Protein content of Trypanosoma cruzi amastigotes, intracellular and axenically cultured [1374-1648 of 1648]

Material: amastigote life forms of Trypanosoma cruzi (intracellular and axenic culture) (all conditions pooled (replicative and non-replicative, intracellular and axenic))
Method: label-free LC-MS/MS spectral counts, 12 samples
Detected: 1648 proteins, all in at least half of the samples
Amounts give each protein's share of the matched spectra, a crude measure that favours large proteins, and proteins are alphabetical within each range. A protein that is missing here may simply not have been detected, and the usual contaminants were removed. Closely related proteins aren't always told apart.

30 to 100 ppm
gene or accession,protein,matched species
ANXA5,Annexin A5,Homo sapiens
Arp3,Actin-related protein 3,Trypanosoma cruzi
PA45-A,Proline racemase A,Trypanosoma cruzi
Q4CLQ9,"Cytochrome c oxidase subunit 10, putative",Trypanosoma cruzi
Q4CPE0,Uncharacterized protein,Trypanosoma cruzi
Q4CQ50,"RNA-binding protein, putative",Trypanosoma cruzi
Q4CRX4,Uncharacterized protein,Trypanosoma cruzi
Q4CS46,Uncharacterized protein,Trypanosoma cruzi
Q4CSW8,Uncharacterized protein,Trypanosoma cruzi
Q4CUF2,"Flagellar protofilament ribbon protein, putative",Trypanosoma cruzi
Q4CVR0,"Endonuclease G, putative",Trypanosoma cruzi
Q4CWN3,"Replication factor C, subunit 2, putative",Trypanosoma cruzi
Q4CXC3,"Cytochrome c oxidase VII, putative",Trypanosoma cruzi
Q4CXF0,Uncharacterized protein,Trypanosoma cruzi
Q4CY64,"Kinetoplast DNA-associated protein, putative",Trypanosoma cruzi
Q4CYA5,Uncharacterized protein,Trypanosoma cruzi
Q4CYD9,Uncharacterized protein,Trypanosoma cruzi
Q4CYH7,Uncharacterized protein,Trypanosoma cruzi
Q4CYI1,DM10 domain-containing protein,Trypanosoma cruzi
Q4D0V4,"Hexose transporter, putative",Trypanosoma cruzi
Q4D189,Phosphatidylinositol-4-phosphate 5-kinase related,Trypanosoma cruzi
Q4D3E6,V-type proton ATPase subunit,Trypanosoma cruzi
Q4D4F5,Uncharacterized protein,Trypanosoma cruzi
Q4D5P2,TPK_B1_binding domain-containing protein,Trypanosoma cruzi
Q4D6U3,Spt4 domain-containing protein,Trypanosoma cruzi
Q4D768,Nucleoporin NSP1-like C-terminal domain-containing protein,Trypanosoma cruzi
Q4D879,Adenylate kinase isoenzyme 6 homolog,Trypanosoma cruzi
Q4DBT6,RNA-editing substrate-binding complex 5 protein domain-containing protein,Trypanosoma cruzi
Q4DDK6,Uncharacterized protein,Trypanosoma cruzi
Q4DDU2,"Ubiquitin-conjugating enzyme E2, putative",Trypanosoma cruzi
Q4DF21,"Syntaxin, putative",Trypanosoma cruzi
Q4DF93,C3H1-type domain-containing protein,Trypanosoma cruzi
Q4DGP6,Guanine nucleotide-binding protein subunit beta-like protein,Trypanosoma cruzi
Q4DHQ3,"Flagellar radial spoke protein-like, putative",Trypanosoma cruzi
Q4DJ32,"60S ribosomal protein, putative",Trypanosoma cruzi
Q4DJ38,PX domain-containing protein,Trypanosoma cruzi
Q4DLJ9,RING-type domain-containing protein,Trypanosoma cruzi
Q4DQJ6,"Cytochrome c oxidase subunit IX, putative",Trypanosoma cruzi
Q4DQU4,"Mu-adaptin 1, putative",Trypanosoma cruzi
Q4DWK0,"AAA ATPase, putative",Trypanosoma cruzi
Q4E0B0,"Trans-sialidase, putative",Trypanosoma cruzi
Tc00.1047053410243.10,Uncharacterized protein,Trypanosoma cruzi
Tc00.1047053426675.9,"Trans-sialidase, putative",Trypanosoma cruzi
Tc00.1047053463155.20,"Retrotransposon hot spot (RHS) protein, putative",Trypanosoma cruzi
Tc00.1047053503455.20,EF-hand domain-containing protein,Trypanosoma cruzi
Tc00.1047053503697.110,Gamma-soluble NSF attachment protein,Trypanosoma cruzi
Tc00.1047053503697.70,Uncharacterized protein,Trypanosoma cruzi
Tc00.1047053503805.10,RNA uridylyltransferase,Trypanosoma cruzi
Tc00.1047053503811.60/Tc00.1047053506989.140,"Elongation factor Ts 1, mitochondrial",Trypanosoma cruzi
Tc00.1047053503959.60,START domain-containing protein,Trypanosoma cruzi
Tc00.1047053503971.40,Methylthioribose-1-phosphate isomerase 1,Trypanosoma cruzi
Tc00.1047053504029.40,Sec16_C domain-containing protein,Trypanosoma cruzi
Tc00.1047053504029.70,Uncharacterized protein,Trypanosoma cruzi
Tc00.1047053504033.120,Uncharacterized protein,Trypanosoma cruzi
Tc00.1047053504045.5,Not3 domain-containing protein,Trypanosoma cruzi
Tc00.1047053504055.60,Uncharacterized protein,Trypanosoma cruzi
Tc00.1047053504071.60,Uncharacterized protein,Trypanosoma cruzi
Tc00.1047053504075.10,PAP-associated domain-containing protein,Trypanosoma cruzi
Tc00.1047053504097.40,Uncharacterized protein,Trypanosoma cruzi
Tc00.1047053504105.120,Epsin,Trypanosoma cruzi
Tc00.1047053504131.110,Uncharacterized protein,Trypanosoma cruzi
Tc00.1047053504147.330,Nucleoporin,Trypanosoma cruzi
Tc00.1047053504153.150,"Unc104-like kinesin, putative",Trypanosoma cruzi
Tc00.1047053504153.200,Radial spoke head protein 9 homolog,Trypanosoma cruzi
Tc00.1047053504153.320,"Golgi reassembly stacking protein (GRASP homologue), putative",Trypanosoma cruzi
Tc00.1047053504163.110,"N-acetyltransferase subunit Nat1, putative",Trypanosoma cruzi
Tc00.1047053504167.20,"Mucin TcMUCI, putative",Trypanosoma cruzi
Tc00.1047053504213.40,Uncharacterized protein,Trypanosoma cruzi
Tc00.1047053504421.19,Flagellar attachment zone protein 1 conserved domain-containing protein,Trypanosoma cruzi
Tc00.1047053504867.40,"Acetyltransferase, putative",Trypanosoma cruzi
Tc00.1047053504883.10,"Protein kinase, putative",Trypanosoma cruzi
Tc00.1047053505231.20,"Trans-sialidase, putative",Trypanosoma cruzi
Tc00.1047053505945.20,"Ribonuclease mar1, putative",Trypanosoma cruzi
Tc00.1047053505989.70,Leishmanolysin-like peptidase,Trypanosoma cruzi
Tc00.1047053506127.170,"Eukaryotic translation initiation factor eIF-4E, putative",Trypanosoma cruzi
Tc00.1047053506153.6,Uncharacterized protein,Trypanosoma cruzi
Tc00.1047053506163.30,Uncharacterized protein,Trypanosoma cruzi
Tc00.1047053506179.20,C2 domain-containing protein,Trypanosoma cruzi
Tc00.1047053506211.30,Intraflagellar transport protein 80,Trypanosoma cruzi
Tc00.1047053506215.19,Intraflagellar transport protein 140,Trypanosoma cruzi
Tc00.1047053506337.210,"Signal recognition particle receptor like protein, putative",Trypanosoma cruzi
Tc00.1047053506363.90,"Aminoacylase, putative",Trypanosoma cruzi
Tc00.1047053506407.50,DUF1935 domain-containing protein,Trypanosoma cruzi
Tc00.1047053506419.60,"Nucleoporin (NUP54/57), putative",Trypanosoma cruzi
Tc00.1047053506425.10,"Serine carboxypeptidase S28, putative",Trypanosoma cruzi
Tc00.1047053506469.50,Paraquat-inducible protein A,Trypanosoma cruzi
Tc00.1047053506475.30,Uncharacterized protein,Trypanosoma cruzi
Tc00.1047053506485.100,Uncharacterized protein,Trypanosoma cruzi
Tc00.1047053506517.158,Uncharacterized protein,Trypanosoma cruzi
Tc00.1047053506565.12,"RNA-binding protein, putative",Trypanosoma cruzi
Tc00.1047053506573.60,WW domain-containing protein,Trypanosoma cruzi
Tc00.1047053506583.60,"Elongation factor G, mitochondrial",Trypanosoma cruzi
Tc00.1047053506591.69,Uncharacterized protein,Trypanosoma cruzi
Tc00.1047053506605.170,"Nucleoside hydrolase, putative",Trypanosoma cruzi
Tc00.1047053506625.60,"Inositol 5-phosphatase 1, putative",Trypanosoma cruzi
Tc00.1047053506659.20,"Mitochondrial DNA polymerase I protein C, putative",Trypanosoma cruzi
Tc00.1047053506659.30,Glutathione synthetase,Trypanosoma cruzi
Tc00.1047053506699.6,Uncharacterized protein,Trypanosoma cruzi
Tc00.1047053506709.30,MPN domain-containing protein,Trypanosoma cruzi
Tc00.1047053506725.20,AB hydrolase-1 domain-containing protein,Trypanosoma cruzi
Tc00.1047053506743.4,"Eukaryotic translation initiation factor 1A, putative",Trypanosoma cruzi
Tc00.1047053506755.120,Bromo domain-containing protein,Trypanosoma cruzi
Tc00.1047053506755.190,BTB domain-containing protein,Trypanosoma cruzi
Tc00.1047053506755.279,Uncharacterized protein,Trypanosoma cruzi
Tc00.1047053506757.10,"Phospholipid:diacylglycerol acyltransferase, putative",Trypanosoma cruzi
Tc00.1047053506821.100,Mitochondrial RNA binding complex 1 subunit,Trypanosoma cruzi
Tc00.1047053506825.10,"RNA-binding protein, putative",Trypanosoma cruzi
Tc00.1047053506829.10,Dymeclin,Trypanosoma cruzi
Tc00.1047053506835.140,Tetratricopeptide repeat domain 5,Trypanosoma cruzi
Tc00.1047053506835.70,Phosphoglycerate kinase,Trypanosoma cruzi
Tc00.1047053506855.160,Uncharacterized protein,Trypanosoma cruzi
Tc00.1047053506863.40,Uncharacterized protein,Trypanosoma cruzi
Tc00.1047053506885.380,protein-serine/threonine phosphatase,Trypanosoma cruzi
Tc00.1047053506925.100,Secretory carrier-associated membrane protein,Trypanosoma cruzi
Tc00.1047053506983.39,"Calpain-like cysteine peptidase, putative",Trypanosoma cruzi
Tc00.1047053507041.120,"Variant-surface-glycoprotein phospholipase C, putative",Trypanosoma cruzi
Tc00.1047053507053.180,ER membrane protein complex subunit 1,Trypanosoma cruzi
Tc00.1047053507083.30,DNA-(apurinic or apyrimidinic site) endonuclease,Trypanosoma cruzi
Tc00.1047053507089.90,C2HC/C3H-type domain-containing protein,Trypanosoma cruzi
Tc00.1047053507093.50,Nucleoporin,Trypanosoma cruzi
Tc00.1047053507099.140,Transmembrane 9 superfamily member,Trypanosoma cruzi
Tc00.1047053507105.50,Uncharacterized protein,Trypanosoma cruzi
Tc00.1047053507277.30,DUF3456 domain-containing protein,Trypanosoma cruzi
Tc00.1047053507559.80,2-deoxy-D-ribose 5-phosphate aldolase,Trypanosoma cruzi
Tc00.1047053507639.20,"Universal minicircle sequence binding protein (UMSBP), putative",Trypanosoma cruzi
Tc00.1047053507641.160,Major vault protein,Trypanosoma cruzi
Tc00.1047053507669.190,Enkurin domain-containing protein,Trypanosoma cruzi
Tc00.1047053507681.189,Uncharacterized protein,Trypanosoma cruzi
Tc00.1047053507711.320,"DNA mismatch repair protein MSH2, putative",Trypanosoma cruzi
Tc00.1047053507747.210,Component of oligomeric Golgi complex 7,Trypanosoma cruzi
Tc00.1047053507793.20,"Cysteine synthase, putative",Trypanosoma cruzi
Tc00.1047053507809.100,WW domain-containing protein,Trypanosoma cruzi
Tc00.1047053507809.30,"Ribose-phosphate pyrophosphokinase, putative",Trypanosoma cruzi
Tc00.1047053507809.60,Uncharacterized protein,Trypanosoma cruzi
Tc00.1047053507811.20,AP-3 complex subunit delta,Trypanosoma cruzi
Tc00.1047053507831.50,Uncharacterized protein,Trypanosoma cruzi
Tc00.1047053507895.124,DUF7759 domain-containing protein,Trypanosoma cruzi
Tc00.1047053507927.40,LRRK2 ARM repeat domain-containing protein,Trypanosoma cruzi
Tc00.1047053507929.10,"Kinesin, putative",Trypanosoma cruzi
Tc00.1047053507993.160,Amino_oxidase domain-containing protein,Trypanosoma cruzi
Tc00.1047053507993.380,Signal recognition particle subunit SRP19,Trypanosoma cruzi
Tc00.1047053507993.70,Uncharacterized protein,Trypanosoma cruzi
Tc00.1047053508153.610,Uncharacterized protein,Trypanosoma cruzi
Tc00.1047053508173.129,Cysteine dioxygenase,Trypanosoma cruzi
Tc00.1047053508173.40,"Mercaptopyruvate sulfurtransferase, putative",Trypanosoma cruzi
Tc00.1047053508207.240,Methenyltetrahydrofolate cyclohydrolase,Trypanosoma cruzi
Tc00.1047053508211.50,Uncharacterized protein,Trypanosoma cruzi
Tc00.1047053508231.40,Glycosomal membrane protein,Trypanosoma cruzi
Tc00.1047053508307.180,CDC16,Trypanosoma cruzi
Tc00.1047053508307.50,PPR_long domain-containing protein,Trypanosoma cruzi
Tc00.1047053508347.30,End-binding protein 1,Trypanosoma cruzi
Tc00.1047053508401.20,"Retrotransposon hot spot (RHS) protein, putative",Trypanosoma cruzi
Tc00.1047053508461.142,Uncharacterized protein,Trypanosoma cruzi
Tc00.1047053508461.370,Uncharacterized protein,Trypanosoma cruzi
Tc00.1047053508479.330,BRO1 domain-containing protein,Trypanosoma cruzi
Tc00.1047053508503.100,Uncharacterized protein,Trypanosoma cruzi
Tc00.1047053508515.100,Uncharacterized protein,Trypanosoma cruzi
Tc00.1047053508539.20,Uncharacterized protein,Trypanosoma cruzi
Tc00.1047053508589.30,"Retrotransposon hot spot (RHS) protein, putative",Trypanosoma cruzi
Tc00.1047053508649.20,CCR4-NOT transcription complex subunit 11,Trypanosoma cruzi
Tc00.1047053508719.50,Kinetoplast DNA-associated protein,Trypanosoma cruzi
Tc00.1047053508767.20,Surface protein TolT,Trypanosoma cruzi
Tc00.1047053508771.20,"D-alanyl-glycyl endopeptidase-like protein, putative",Trypanosoma cruzi
Tc00.1047053508799.170,"3-methylcrotonoyl-CoA carboxylase beta subunit, putative",Trypanosoma cruzi
Tc00.1047053508817.119,Uncharacterized protein,Trypanosoma cruzi
Tc00.1047053508827.30,"Eukaryotic translation initiation factor, putative",Trypanosoma cruzi
Tc00.1047053508837.189,"Endoplasmic reticulum oxidoreductin, putative",Trypanosoma cruzi
Tc00.1047053508897.20,Signal recognition particle subunit SRP72,Trypanosoma cruzi
Tc00.1047053508897.40,Vps53_N domain-containing protein,Trypanosoma cruzi
Tc00.1047053508899.40,RING-type domain-containing protein,Trypanosoma cruzi
Tc00.1047053508965.94,zf-LSD1 domain-containing protein,Trypanosoma cruzi
Tc00.1047053508971.50,"Ubiquitin-protein ligase-like, putative",Trypanosoma cruzi
Tc00.1047053508973.60,Uncharacterized protein,Trypanosoma cruzi
Tc00.1047053508981.39,"Trifunctional enzyme alpha subunit, mitochondrial-like protein",Trypanosoma cruzi
Tc00.1047053509011.90,"Lipase, putative",Trypanosoma cruzi
Tc00.1047053509105.130,"ATP-binding cassette protein, putative",Trypanosoma cruzi
Tc00.1047053509151.40,"Inorganic polyphosphate/ATP-NAD kinase, putative",Trypanosoma cruzi
Tc00.1047053509161.30,"OSM3-like kinesin, putative",Trypanosoma cruzi
Tc00.1047053509171.90,"Splicing factor 3A, putative",Trypanosoma cruzi
Tc00.1047053509177.59,Uncharacterized protein,Trypanosoma cruzi
Tc00.1047053509205.20,Uncharacterized protein,Trypanosoma cruzi
Tc00.1047053509269.4,"Tb-291 membrane-associated protein-like, putative",Trypanosoma cruzi
Tc00.1047053509393.50,Uncharacterized protein,Trypanosoma cruzi
Tc00.1047053509453.70,"Protein transport protein Sec24C, putative",Trypanosoma cruzi
Tc00.1047053509455.90,Intraflagellar transport protein A1,Trypanosoma cruzi
Tc00.1047053509499.10,Peptidyl-prolyl cis-trans isomerase,Trypanosoma cruzi
Tc00.1047053509563.50,Uncharacterized protein,Trypanosoma cruzi
Tc00.1047053509581.5,"Retrotransposon hot spot (RHS) protein, putative",Trypanosoma cruzi
Tc00.1047053509627.40,Uncharacterized protein,Trypanosoma cruzi
Tc00.1047053509633.20,Uncharacterized protein,Trypanosoma cruzi
Tc00.1047053509647.40,Uncharacterized protein,Trypanosoma cruzi
Tc00.1047053509669.70,Transmembrane 9 superfamily member,Trypanosoma cruzi
Tc00.1047053509683.20,Trichohyalin-plectin-homology domain-containing protein,Trypanosoma cruzi
Tc00.1047053509759.19,"Pumilio/PUF RNA binding protein 1, putative",Trypanosoma cruzi
Tc00.1047053509809.39,"P-type H+-ATPase, putative",Trypanosoma cruzi
Tc00.1047053509829.20,"Isovaleryl-coA dehydrogenase, putative",Trypanosoma cruzi
Tc00.1047053509901.170,DNA-(apurinic or apyrimidinic site) endonuclease,Trypanosoma cruzi
Tc00.1047053509917.19,"Retrotransposon hot spot (RHS) protein, putative",Trypanosoma cruzi
Tc00.1047053510053.50,t-SNARE coiled-coil homology domain-containing protein,Trypanosoma cruzi
Tc00.1047053510099.20,Uncharacterized protein,Trypanosoma cruzi
Tc00.1047053510101.210,PUB domain-containing protein,Trypanosoma cruzi
Tc00.1047053510181.50,Nuclear pore protein,Trypanosoma cruzi
Tc00.1047053510187.100,"Glucokinase 1, putative",Trypanosoma cruzi
Tc00.1047053510241.124,Uncharacterized protein,Trypanosoma cruzi
Tc00.1047053510287.20,Dolicholphosphate-mannose synthase,Trypanosoma cruzi
Tc00.1047053510291.7,"TPR-repeat-containing chaperone protein DnaJ, putative",Trypanosoma cruzi
Tc00.1047053510303.220,Uncharacterized protein,Trypanosoma cruzi
Tc00.1047053510311.50,RRM domain-containing protein,Trypanosoma cruzi
Tc00.1047053510323.4,"Katanin, putative",Trypanosoma cruzi
Tc00.1047053510325.10,"Ubiquitin hydrolase, putative",Trypanosoma cruzi
Tc00.1047053510431.20,Ankyrin_rpt-contain_dom domain-containing protein,Trypanosoma cruzi
Tc00.1047053510431.40,CAAX prenyl protease,Trypanosoma cruzi
Tc00.1047053510517.20,Uncharacterized protein,Trypanosoma cruzi
Tc00.1047053510531.54,"Small nuclear ribonucleoprotein, putative",Trypanosoma cruzi
Tc00.1047053510535.109,"Trans-sialidase, putative",Trypanosoma cruzi
Tc00.1047053510635.40,Uncharacterized protein,Trypanosoma cruzi
Tc00.1047053510661.200,Uncharacterized protein,Trypanosoma cruzi
Tc00.1047053510719.290,"Golgi SNARE protein-like, putative",Trypanosoma cruzi
Tc00.1047053510737.10,"Phosphogluconate dehydrogenase (NADP(+)-dependent, decarboxylating)",Trypanosoma cruzi
Tc00.1047053510759.70,Uncharacterized protein,Trypanosoma cruzi
Tc00.1047053510763.40,Pru domain-containing protein,Trypanosoma cruzi
Tc00.1047053510769.130,"Kinesin, putative",Trypanosoma cruzi
Tc00.1047053511021.10,Serine/threonine-protein phosphatase,Trypanosoma cruzi
Tc00.1047053511025.100,"Chaperone DnaJ protein, putative",Trypanosoma cruzi
Tc00.1047053511025.50,Glucosamine-6-phosphate isomerase,Trypanosoma cruzi
Tc00.1047053511121.11,"Retrotransposon hot spot (RHS) protein, putative",Trypanosoma cruzi
Tc00.1047053511145.24,BolA-like protein,Trypanosoma cruzi
Tc00.1047053511211.180,Uncharacterized protein,Trypanosoma cruzi
Tc00.1047053511277.110,Citrate synthase,Trypanosoma cruzi
Tc00.1047053511283.230,Uncharacterized protein,Trypanosoma cruzi
Tc00.1047053511303.140,Uncharacterized protein,Trypanosoma cruzi
Tc00.1047053511303.80,Organic solute carrier partner 1,Trypanosoma cruzi
Tc00.1047053511303.9,Ubiquitin-like domain-containing protein,Trypanosoma cruzi
Tc00.1047053511367.129,4HBT domain-containing protein,Trypanosoma cruzi
Tc00.1047053511367.74,t-SNARE coiled-coil homology domain-containing protein,Trypanosoma cruzi
Tc00.1047053511431.20,Uncharacterized protein,Trypanosoma cruzi
Tc00.1047053511431.30,Uncharacterized protein,Trypanosoma cruzi
Tc00.1047053511439.50,"Metal-ion transporter, putative",Trypanosoma cruzi
Tc00.1047053511439.80,Symplekin C-terminal domain-containing protein,Trypanosoma cruzi
Tc00.1047053511467.30,FCP1 homology domain-containing protein,Trypanosoma cruzi
Tc00.1047053511545.50,VASt domain-containing protein,Trypanosoma cruzi
Tc00.1047053511581.20,Fatty acyl CoA syntetase 1,Trypanosoma cruzi
Tc00.1047053511589.260,"Glycyl-tRNA synthetase, putative",Trypanosoma cruzi
Tc00.1047053511725.10,"Proteasome regulatory non-ATPase subunit, putative",Trypanosoma cruzi
Tc00.1047053511751.120,Aldehyde dehydrogenase,Trypanosoma cruzi
Tc00.1047053511751.210,Flavoprotein domain-containing protein,Trypanosoma cruzi
Tc00.1047053511801.60,"Mitochondrial DEAD box protein, putative",Trypanosoma cruzi
Tc00.1047053511809.120,N-acetyltransferase domain-containing protein,Trypanosoma cruzi
Tc00.1047053511817.40,NADH-cytochrome b5 reductase,Trypanosoma cruzi

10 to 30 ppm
id,description
Q4CQY4,(d)CMP kinase
Q4CTQ8,Actin-related protein 2/3 complex subunit
Q4DP62,"Serine/threonine protein kinase, putative"
Tc00.1047053505071.110,Uncharacterized protein
Tc00.1047053505939.89,"5'-3' exonuclease XRNA, putative"
Tc00.1047053506531.50,"Metacaspase, putative"
Tc00.1047053506625.110,"DNA topoisomerase type IB small subunit, putative"
Tc00.1047053506695.4,Uncharacterized protein
Tc00.1047053507015.10,"Retrotransposon hot spot (RHS) protein, putative"
Tc00.1047053507053.209,"Dynein heavy chain, putative"
Tc00.1047053507491.140,Charged multivesicular body protein 6
Tc00.1047053507681.210,Uncharacterized protein
Tc00.1047053507689.30,"Glutamamyl carboxypeptidase, putative"
Tc00.1047053507795.10,"Membrane associated protein, putative"
Tc00.1047053507975.80,Eukaryotic translation initiation factor 3 subunit a
Tc00.1047053509967.40,tRNA_edit domain-containing protein
Tc00.1047053510359.300,Uncharacterized protein
Tc00.1047053510983.19,"Retrotransposon hot spot (RHS) protein, putative"
Tc00.1047053511055.20,"Retrotransposon hot spot (RHS) protein, putative"
Tc00.1047053511283.190,"U2 small nuclear ribonucleoprotein 40k Da, putative"
Tc00.1047053511295.30,Target of rapamycin complex subunit LST8
Tc00.1047053511295.50,Uncharacterized protein
Tc00.1047053511321.10,"FG-GAP repeat protein, putative"
Tc00.1047053511419.50,Phosphoglycerate kinase
Tc00.1047053511539.9,Leucine-rich repeat protein
Tc00.1047053511899.40,"2-amino-3-ketobutyrate coenzyme A ligase, putative"